Protein content of Arabidopsis thaliana Landsberg erecta rosette leaves at the end of the night [1-297 of 2977]

Rosettes of wild-type Landsberg erecta plants grown under long days were harvested at 08:00, just before the lights came on, and frozen immediately. Freeze-dried leaf powder was separated on a non-aqueous density gradient to resolve compartments, and protein amounts across all gradient fractions were added together to give a whole-leaf estimate.

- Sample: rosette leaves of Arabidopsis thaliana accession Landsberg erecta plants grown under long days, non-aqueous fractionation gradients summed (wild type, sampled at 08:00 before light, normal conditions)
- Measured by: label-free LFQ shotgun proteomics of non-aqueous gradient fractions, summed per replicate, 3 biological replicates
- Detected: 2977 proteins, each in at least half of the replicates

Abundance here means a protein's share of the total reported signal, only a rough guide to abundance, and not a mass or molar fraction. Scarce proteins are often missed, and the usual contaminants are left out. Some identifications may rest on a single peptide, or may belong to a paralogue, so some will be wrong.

rbcL (Ribulose bisphosphate carboxylase large chain): 20%; RBCS-3B (Ribulose bisphosphate carboxylase small subunit 3B, chloroplastic): 14%; RCA (Ribulose bisphosphate carboxylase/oxygenase activase, chloroplastic): 6.6%; RBCS-1A (Ribulose bisphosphate carboxylase small subunit 1A, chloroplastic): 2.1%; atpB (ATP synthase subunit beta, chloroplastic): 1.9%; PGK1 (Phosphoglycerate kinase 1, chloroplastic): 1.9%; PSBP1 (Oxygen-evolving enhancer protein 2-1, chloroplastic): 1.7%; PSBO1 (Oxygen-evolving enhancer protein 1-1, chloroplastic): 1.5%; PSBQ1 (Oxygen-evolving enhancer protein 3-1, chloroplastic): 1.5%; GAPB (Glyceraldehyde-3-phosphate dehydrogenase GAPB, chloroplastic): 1.4%; FBA2 (Fructose-bisphosphate aldolase 2, chloroplastic): 1.4%; CPN60B1 (Chaperonin 60 subunit beta 1, chloroplastic): 1%; PSBQ2 (Oxygen-evolving enhancer protein 3-2, chloroplastic): 0.93%; GAPA1 (Glyceraldehyde-3-phosphate dehydrogenase GAPA1, chloroplastic): 0.91%; psaD1 (Photosystem I reaction center subunit II-1, chloroplastic): 0.81%; CPN60A1 (Chaperonin 60 subunit alpha 1, chloroplastic): 0.75%; psaC (Photosystem I iron-sulfur center): 0.74%.
CYP20-3 (Peptidyl-prolyl cis-trans isomerase CYP20-3, chloroplastic): 0.71%; TKL-1 (Transketolase-1, chloroplastic): 0.7%; atpA (ATP synthase subunit alpha, chloroplastic): 0.64%; BCA1 (Beta carbonic anhydrase 1, chloroplastic): 0.6%; PSAE1 (Photosystem I reaction center subunit IV A, chloroplastic): 0.59%; RPL12C (Large ribosomal subunit protein bL12cx): 0.58%; BCA2 (Beta carbonic anhydrase 2, chloroplastic): 0.53%; CPN20 (20 kDa chaperonin, chloroplastic): 0.48%; GDCST (Aminomethyltransferase, mitochondrial): 0.43%; GAPC1 (Glyceraldehyde-3-phosphate dehydrogenase GAPC1, cytosolic): 0.41%; At3g55800 (Sedoheptulose-1,7-bisphosphatase, chloroplastic): 0.41%; PSAN (Photosystem I reaction center subunit N, chloroplastic): 0.4%; CSP41B (Chloroplast stem-loop binding protein of 41 kDa b, chloroplastic): 0.39%; ATPD (ATP synthase subunit delta, chloroplastic): 0.38%; RBG7 (Glycine-rich RNA-binding protein 7): 0.38%; CP29B (RNA-binding protein CP29B, chloroplastic): 0.37%; GLN2 (Glutamine synthetase, chloroplastic/mitochondrial): 0.36%.
SHM1 (Serine hydroxymethyltransferase 1, mitochondrial): 0.34%; petC (Cytochrome b6-f complex iron-sulfur subunit, chloroplastic): 0.29%; HSP70-6 (Heat shock 70 kDa protein 6, chloroplastic): 0.29%; CTIMC (Triosephosphate isomerase, cytosolic): 0.27%; At1g32060 (Phosphoribulokinase, chloroplastic): 0.26%; atpE (ATP synthase epsilon chain, chloroplastic): 0.26%; LFNR1 (Ferredoxin--NADP reductase, leaf isozyme 1, chloroplastic): 0.26%; At1g03680 (Thioredoxin M1, chloroplastic): 0.26%; TUFA (Elongation factor Tu, chloroplastic): 0.26%; LFNR2 (Ferredoxin--NADP reductase, leaf isozyme 2, chloroplastic): 0.25%; MDH1 (Malate dehydrogenase 1, cytoplasmic): 0.25%; DRT112 (Plastocyanin major isoform, chloroplastic): 0.24%; At1g53240 (Malate dehydrogenase 1, mitochondrial): 0.24%; FBA8 (Fructose-bisphosphate aldolase 8, cytosolic): 0.23%; RBCS-1B (Ribulose bisphosphate carboxylase small subunit 1B, chloroplastic): 0.23%; GAPA2 (Glyceraldehyde-3-phosphate dehydrogenase GAPA2, chloroplastic): 0.23%; HSP70-1 (Heat shock 70 kDa protein 1): 0.23%.
GDH1 (Glycine cleavage system H protein 1, mitochondrial): 0.23%; ESP (N-(sulfonatooxy)alkenimidothioic acid sulfate-lyase (epithionitrile-forming)): 0.22%; At5g08690 (ATP synthase subunit beta-2, mitochondrial): 0.21%; CSP41A (Chloroplast stem-loop binding protein of 41 kDa a, chloroplastic): 0.21%; CSD2 (Superoxide dismutase [Cu-Zn] 2, chloroplastic): 0.21%; At1g13930 (Nodulin-related protein 2): 0.2%; CLPC1 (Chaperone protein ClpC1, chloroplastic): 0.2%; LOX2 (Lipoxygenase 2, chloroplastic): 0.2%; PETs (Polyprotein of EF-Ts, chloroplastic): 0.19%; RPS1 (Small ribosomal subunit protein bS1c): 0.19%; LOS1 (Elongation factor 2): 0.19%; CP12-1 (Calvin cycle protein CP12-1, chloroplastic): 0.19%; RPI3 (Probable ribose-5-phosphate isomerase 3, chloroplastic): 0.19%; GSTF2 (Glutathione S-transferase F2): 0.19%; MUR1 (GDP-mannose 4,6 dehydratase 2): 0.19%; PSBO2 (Oxygen-evolving enhancer protein 1-2, chloroplastic): 0.18%; KIN2 (Stress-induced protein KIN2): 0.18%.
GLDP1 (Glycine dehydrogenase (decarboxylating) 1, mitochondrial): 0.18%; At5g06290 (2-Cys peroxiredoxin BAS1-like, chloroplastic): 0.17%; LPD1 (Dihydrolipoyl dehydrogenase 1, mitochondrial): 0.17%; HEMC (Porphobilinogen deaminase, chloroplastic): 0.17%; PRXIIE (Peroxiredoxin-2E, chloroplastic): 0.17%; ENO2 (Bifunctional enolase 2/transcriptional activator): 0.17%; GLO2 (Glycolate oxidase 2): 0.17%; At4g23670 (Polyketide cyclase/dehydrase and lipid transport superfamily protein): 0.17%; TRXM2 (Thioredoxin M2, chloroplastic): 0.16%; AT5G36790.3 (Haloacid dehalogenase-like hydrolase (HAD) superfamily protein): 0.16%; PSB27-1 (Photosystem II repair protein PSB27-H1, chloroplastic): 0.15%; FBA5 (Fructose-bisphosphate aldolase 5, cytosolic): 0.15%; At5g60390 (GTP binding Elongation factor Tu family protein): 0.15%; FBA1 (Fructose-bisphosphate aldolase 1, chloroplastic): 0.15%; THI1 (Thiamine thiazole synthase, chloroplastic): 0.14%; GLU1 (Ferredoxin-dependent glutamate synthase 1, chloroplastic/mitochondrial): 0.14%; PMDH2 (Malate dehydrogenase 2, peroxisomal): 0.14%.
GGAT1 (Glutamate--glyoxylate aminotransferase 1): 0.13%; RRF (Ribosome-recycling factor, chloroplastic): 0.13%; At3g47070 (LOCATED IN: thylakoid, chloroplast thylakoid membrane, chloroplast, chloroplast envelope): 0.13%; At2g07698 (ATPase, F1 complex, alpha subunit protein): 0.13%; MDAR5 (Monodehydroascorbate reductase, chloroplastic/mitochondrial): 0.12%; PTAC16 (Protein PLASTID TRANSCRIPTIONALLY ACTIVE 16, chloroplastic): 0.12%; PPA6 (Soluble inorganic pyrophosphatase 6, chloroplastic): 0.11%; At4g32260 (ATPase, F0 complex, subunit B/B, bacterial/chloroplast): 0.11%; APX1 (L-ascorbate peroxidase 1, cytosolic): 0.11%; TUBA6 (Tubulin alpha-6 chain): 0.11%; CAT2 (Catalase-2): 0.1%; CYP18-4 (Peptidyl-prolyl cis-trans isomerase CYP18-4): 0.1%; CHLI1 (Magnesium-chelatase subunit ChlI-1, chloroplastic): 0.1%; PRXQ (Peroxiredoxin Q, chloroplastic): 0.1%; At2g37660 (Uncharacterized protein At2g37660, chloroplastic): 0.099%; VHA-E1 (V-type proton ATPase subunit E1): 0.098%; CP12-2 (Calvin cycle protein CP12-2, chloroplastic): 0.097%.
LAP1 (Leucine aminopeptidase 1): 0.097%; TIM (Triosephosphate isomerase, chloroplastic): 0.096%; PSBT (Photosystem II 5 kDa protein, chloroplastic): 0.095%; PSRP2 (Small ribosomal subunit protein cS22): 0.095%; MS1 (5-methyltetrahydropteroyltriglutamate--homocysteine methyltransferase 1): 0.093%; AOR (NADPH-dependent alkenal/one oxidoreductase, chloroplastic): 0.091%; rpl14 (Large ribosomal subunit protein uL14c): 0.09%; RGGC (RGG repeats nuclear RNA binding protein C): 0.09%; CDC48A (Cell division control protein 48 homolog A): 0.09%; CAT3 (Catalase-3): 0.088%; At3g52300 (ATP synthase subunit d, mitochondrial): 0.087%; BAS1 (2-Cys peroxiredoxin BAS1, chloroplastic): 0.087%; TGG1 (Myrosinase 1): 0.087%; CYP19-1 (Peptidyl-prolyl cis-trans isomerase CYP19-1): 0.085%; GSTF8 (Glutathione S-transferase F8, chloroplastic): 0.084%; ACP4 (Acyl carrier protein 4, chloroplastic): 0.084%; At3g15360 (Thioredoxin M4, chloroplastic): 0.084%.
FTSH2 (ATP-dependent zinc metalloprotease FTSH 2, chloroplastic): 0.083%; RBG8 (Glycine-rich RNA-binding protein 8): 0.083%; CPN60 (Chaperonin CPN60, mitochondrial): 0.082%; CP29A (29 kDa ribonucleoprotein, chloroplastic): 0.081%; MET1 (Protein MET1, chloroplastic): 0.08%; DHAR1 (Glutathione S-transferase DHAR1, mitochondrial): 0.079%; PDH2 (Pyruvate dehydrogenase E1 component subunit beta-1, mitochondrial): 0.078%; petA (Cytochrome f): 0.078%; RIDA (Reactive Intermediate Deaminase A, chloroplastic): 0.077%; CYP38 (Peptidyl-prolyl cis-trans isomerase CYP38, chloroplastic): 0.077%; NIR1 (Ferredoxin--nitrite reductase, chloroplastic): 0.076%; At5g02160 (unknown protein): 0.075%; At5g14910 (Heavy metal transport/detoxification superfamily protein): 0.075%; RPE (Ribulose-5-phosphate-3-epimerase, chloroplastic): 0.074%; ACT7 (Actin-7): 0.074%; PORB (Protochlorophyllide reductase B, chloroplastic): 0.074%; TIG (Trigger factor-like protein TIG, Chloroplastic): 0.074%.
APS1 (Glucose-1-phosphate adenylyltransferase small subunit, chloroplastic): 0.072%; AT5G62700.1 (tubulin beta chain 3): 0.072%; CP31A (31 kDa ribonucleoprotein, chloroplastic): 0.071%; TL17 (Thylakoid lumenal 17.4 kDa protein, chloroplastic): 0.071%; DHAR3 (Glutathione S-transferase DHAR3, chloroplastic): 0.07%; CPN10-2 (10 kDa chaperonin 2, chloroplastic): 0.07%; CYP18-3 (Peptidyl-prolyl cis-trans isomerase CYP18-3): 0.069%; CPX1 (Coproporphyrinogen-III oxidase 1, chloroplastic): 0.069%; ATPC1 (ATP synthase gamma chain 1, chloroplastic): 0.069%; ALDH11A3 (NADP-dependent glyceraldehyde-3-phosphate dehydrogenase): 0.068%; RPS20 (Small ribosomal subunit protein bS20c): 0.068%; STR4 (Rhodanese-like domain-containing protein 4, chloroplastic): 0.067%; rps5 (Small ribosomal subunit protein uS5c): 0.067%; TRX3 (Thioredoxin H3): 0.067%; At5g19510 (Elongation factor 1-beta 2): 0.067%; CYS1 (Cysteine proteinase inhibitor 1): 0.066%; PRF2 (Profilin-2): 0.066%.
ADK1 (Adenosine kinase 1): 0.066%; PSAE2 (Photosystem I reaction center subunit IV B, chloroplastic): 0.064%; SAHH1 (Adenosylhomocysteinase 1): 0.064%; RPL15 (Large ribosomal subunit protein uL15c): 0.064%; RPL3A (Large ribosomal subunit protein uL3c): 0.062%; RUB1 (Ubiquitin-NEDD8-like protein RUB1): 0.062%; At1g56190 (Phosphoglycerate kinase 2, chloroplastic): 0.062%; VHA-B1 (V-type proton ATPase subunit B1): 0.062%; RPS8A (Small ribosomal subunit protein eS8z): 0.061%; At3g47520 (Malate dehydrogenase, chloroplastic): 0.06%; ADH2 (Alcohol dehydrogenase class-3): 0.06%; At5g58330 (Malate dehydrogenase [NADP], chloroplastic): 0.06%; RPL9 (Large ribosomal subunit protein bL9c): 0.06%; METK4 (S-adenosylmethionine synthase 4): 0.06%; At2g21530 (SMAD/FHA domain-containing protein): 0.06%; RD21A (Cysteine proteinase RD21A): 0.059%; CHLP (Geranylgeranyl diphosphate reductase, chloroplastic): 0.059%.
RPL12B (Large ribosomal subunit protein uL11y): 0.059%; CYFBP (Fructose-1,6-bisphosphatase, cytosolic): 0.059%; PRXIIF (Peroxiredoxin-2F, mitochondrial): 0.058%; OASB (Cysteine synthase, chloroplastic/chromoplastic): 0.058%; STIC2 (Nucleoid-associated protein At2g24020, chloroplastic): 0.058%; RPL4 (Large ribosomal subunit protein uL4c): 0.058%; COR15B (Protein COLD-REGULATED 15B, chloroplastic): 0.058%; BIP2 (Heat shock 70 kDa protein BIP2): 0.057%; RPL1 (Large ribosomal subunit protein uL1c): 0.057%; ELF5A-2 (Eukaryotic translation initiation factor 5A-2): 0.057%; CICDH (Cytosolic isocitrate dehydrogenase [NADP]): 0.057%; GSTU20 (Glutathione S-transferase U20): 0.057%; NDK1 (Nucleoside diphosphate kinase 1): 0.057%; NDPK2 (Nucleoside diphosphate kinase II, chloroplastic): 0.056%; RPS20A (Small ribosomal subunit protein uS10z/uS10x): 0.055%; At3g02730 (Thioredoxin F1, chloroplastic): 0.055%; PGK3 (Phosphoglycerate kinase 3, cytosolic): 0.054%.
ACBP6 (Acyl-CoA-binding domain-containing protein 6): 0.054%; RAN1 (GTP-binding nuclear protein Ran-1): 0.053%; PDX11 (Pyridoxal 5'-phosphate synthase subunit PDX1.1): 0.053%; PSAH2 (Photosystem I reaction center subunit VI-2, chloroplastic): 0.052%; GSA2 (Glutamate-1-semialdehyde 2,1-aminomutase 2, chloroplastic): 0.051%; ANN1 (Annexin D1): 0.051%; ADF3 (Actin-depolymerizing factor 3): 0.05%; HSP90-5 (Heat shock protein 90-5, chloroplastic): 0.05%; CBBY (CBBY-like protein): 0.05%; PCAP1 (Plasma membrane-associated cation-binding protein 1): 0.05%; At2g20420 (Succinate--CoA ligase [ADP-forming] subunit beta, mitochondrial): 0.049%; HSP70-3 (Heat shock 70 kDa protein 3): 0.049%; At4g02530 (Thylakoid lumenal 16.5 kDa protein, chloroplastic): 0.049%; RPL21 (Large ribosomal subunit protein bL21c): 0.049%; IMDH1 (3-isopropylmalate dehydrogenase 1, chloroplastic): 0.048%; MPPalpha1 (Probable mitochondrial-processing peptidase subunit alpha-1, mitochondrial): 0.048%; APR2 (5'-adenylylsulfate reductase 2, chloroplastic): 0.048%.
PDIL1-1 (Protein disulfide isomerase-like 1-1): 0.048%; At5g02240 (Uncharacterized protein At5g02240): 0.048%; GRXC2 (Glutaredoxin-C2): 0.047%; TCTP1 (Translationally-controlled tumor protein 1): 0.047%; At1g75040 (Pathogenesis-related protein 5): 0.047%; OASA1 (Cysteine synthase 1): 0.047%; HSP70-7 (Heat shock 70 kDa protein 7, chloroplastic): 0.047%; At2g19940 (Probable N-acetyl-gamma-glutamyl-phosphate reductase, chloroplastic): 0.047%; TL20.3 (Thylakoid lumenal protein TL20.3, chloroplastic): 0.047%; SDH (Sorbitol dehydrogenase): 0.046%; RPL11 (Large ribosomal subunit protein uL11c): 0.046%; rpl2-A (Large ribosomal subunit protein uL2cz/uL2cy): 0.045%; CLPP5 (ATP-dependent Clp protease proteolytic subunit 5, chloroplastic): 0.045%; HPR (Glycerate dehydrogenase HPR, peroxisomal): 0.043%; At1g09310 (Protein of unknown function, DUF538): 0.043%; IIL1 (3-isopropylmalate dehydratase large subunit, chloroplastic): 0.043%; RPL27 (Large ribosomal subunit protein bL27c): 0.042%.
PAP6 (Plastid-lipid-associated protein 6, chloroplastic): 0.042%; DEGP1 (Protease Do-like 1, chloroplastic): 0.042%; PREP1 (Presequence protease 1, chloroplastic/mitochondrial): 0.042%; CYSC1 (Bifunctional L-3-cyanoalanine synthase/cysteine synthase C1, mitochondrial): 0.04%; RPL13B (Large ribosomal subunit protein eL13z): 0.04%; RPL5 (Large ribosomal subunit protein uL5c): 0.04%; CDSP32 (Thioredoxin-like protein CDSP32, chloroplastic): 0.04%; RPL31 (Large ribosomal subunit protein bL31c): 0.039%; AT2G23670.1 (homolog of Synechocystis YCF37): 0.039%; FTSH5 (ATP-dependent zinc metalloprotease FTSH 5, chloroplastic): 0.039%; RPS17 (Small ribosomal subunit protein uS17c): 0.039%; RPL29 (Large ribosomal subunit protein uL29c): 0.039%; FDH1 (Formate dehydrogenase, chloroplastic/mitochondrial): 0.039%; KAS1 (3-oxoacyl-[acyl-carrier-protein] synthase I, chloroplastic): 0.039%; AT5G17710.1 (Co-chaperone GrpE family protein): 0.038%; LPD2 (Dihydrolipoyl dehydrogenase 2, chloroplastic): 0.038%; GSTF9 (Glutathione S-transferase F9): 0.038%.
SHM4 (Serine hydroxymethyltransferase 4): 0.038%; PER34 (Peroxidase 34): 0.037%; LTP1 (Non-specific lipid-transfer protein 1): 0.037%; VHA-A (V-type proton ATPase catalytic subunit A): 0.037%; At1g62780 (unknown protein): 0.037%; RPL28A (Large ribosomal subunit protein eL28z): 0.037%; THFS (Formate--tetrahydrofolate ligase): 0.036%; PME3 (Pectinesterase/pectinesterase inhibitor 3): 0.036%; At1g67280 (Probable lactoylglutathione lyase, chloroplastic): 0.036%; At1g30230 (Elongation factor 1-delta 1): 0.036%; MLP423 (MLP-like protein 423): 0.036%; CYP19-3 (Peptidyl-prolyl cis-trans isomerase CYP19-3): 0.036%; CAC2 (Biotin carboxylase, chloroplastic): 0.035%; At2g21870 (Probable ATP synthase 24 kDa subunit, mitochondrial): 0.035%; CCH (Copper transport protein CCH): 0.035%; HSP90-2 (Heat shock protein 90-2): 0.035%; SSU1 (3-isopropylmalate dehydratase small subunit 1): 0.035%.
RACK1A (Small ribosomal subunit protein RACK1z): 0.035%; RPS2C (Small ribosomal subunit protein uS5x): 0.034%; PSBR (Photosystem II 10 kDa polypeptide, chloroplastic): 0.034%; PSB28 (Photosystem II reaction center PSB28 protein, chloroplastic): 0.034%; TL29 (Thylakoid lumenal 29 kDa protein, chloroplastic): 0.034%; COR15A (Protein COLD-REGULATED 15A, chloroplastic): 0.034%; RPS12A (Small ribosomal subunit protein eS12z): 0.034%; PRF1 (Profilin-1): 0.034%; MPPbeta (Probable mitochondrial-processing peptidase subunit beta, mitochondrial): 0.033%; HSP70-9 (Heat shock 70 kDa protein 9, mitochondrial): 0.033%; HCF136 (Photosystem II stability/assembly factor HCF136, chloroplastic): 0.033%; MP3 (Probable steroid-binding protein 3): 0.032%; ACT2 (Actin-2): 0.032%; CSD1 (Superoxide dismutase [Cu-Zn] 1): 0.032%; LTA2 (Dihydrolipoyllysine-residue acetyltransferase component 4 of pyruvate dehydrogenase complex, chloroplastic): 0.032%; PPL1 (PsbP-like protein 1, chloroplastic): 0.031%; LHCA3 (Photosystem I chlorophyll a/b-binding protein 3-1, chloroplastic): 0.031%.
CP33 (RNA-binding protein CP33, chloroplastic): 0.031%; RPS28A (Small ribosomal subunit protein eS28z/eS28y): 0.031%; PLAT2 (PLAT domain-containing protein 2): 0.031%; RPL24 (Large ribosomal subunit protein uL24c): 0.031%; At5g66530 (Galactose mutarotase-like superfamily protein): 0.031%; RPS21B (Small ribosomal subunit protein eS21z): 0.031%; At1g78830 (EP1-like glycoprotein 2): 0.031%; GPX2 (Probable glutathione peroxidase 2): 0.031%; RPT5A (26S proteasome regulatory subunit 6A homolog A): 0.031%; ACR11 (ACT domain-containing protein ACR11): 0.03%; ALDH2B4 (Aldehyde dehydrogenase family 2 member B4, mitochondrial): 0.03%; CYS6 (Cysteine proteinase inhibitor 6): 0.03%; ASP5 (Aspartate aminotransferase, chloroplastic): 0.03%; CLPP4 (ATP-dependent Clp protease proteolytic subunit 4, chloroplastic): 0.03%; MDAR1 (Monodehydroascorbate reductase 1, peroxisomal): 0.029%; RPS12C (Small ribosomal subunit protein eS12y): 0.029%; TIF3I1 (Eukaryotic translation initiation factor 3 subunit I): 0.029%.
GPX6 (Probable phospholipid hydroperoxide glutathione peroxidase 6, mitochondrial): 0.029%; CLPR3 (ATP-dependent Clp protease proteolytic subunit-related protein 3, chloroplastic): 0.029%; PNSL4 (Photosynthetic NDH subunit of lumenal location 4, chloroplastic): 0.029%; CPEFG (Elongation factor G, chloroplastic): 0.029%; At2g10940 (Bifunctional inhibitor/lipid-transfer protein/seed storage 2S albumin superfamily protein): 0.029%; RPL23A (Large ribosomal subunit protein uL14x/uL14z/uL14y): 0.029%; At1g54780 (UPF0603 protein At1g54780, chloroplastic): 0.028%; PPD5 (PsbP domain-containing protein 5, chloroplastic): 0.028%.

Rubisco large and small subunits and Rubisco activase lead the list, followed by other Calvin–Benson cycle enzymes, oxygen-evolving complex subunits and chloroplast ATP synthase, as expected for photosynthetic leaf tissue. Photorespiratory enzymes such as the mitochondrial aminomethyltransferase and serine hydroxymethyltransferase 1 also rank high, reflecting the large glycine cleavage capacity of leaf mitochondria. Values are shares of the total protein signal, not absolute amounts.